## LOC_Os11g32260, Alpha-mannosidase, Oryza sativa

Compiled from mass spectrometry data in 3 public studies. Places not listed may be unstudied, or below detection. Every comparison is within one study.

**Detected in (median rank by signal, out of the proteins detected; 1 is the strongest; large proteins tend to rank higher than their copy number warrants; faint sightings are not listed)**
- shoot (Oryza sativa with Rhizoctonia solani): no. 150 of 4300 (1 study)
- shoot: no. 170 of 4300 (1 study)
- leaf (Oryza sativa with Magnaporthe oryzae): no. 130 of 2300 (1 study)
- anther: no. 470 of 1700 (1 study)

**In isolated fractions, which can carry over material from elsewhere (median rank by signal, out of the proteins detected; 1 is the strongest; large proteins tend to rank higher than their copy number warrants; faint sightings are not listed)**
- shoot, extracellular vesicles (Oryza sativa with Rhizoctonia solani): no. 900 of 3300 (1 study)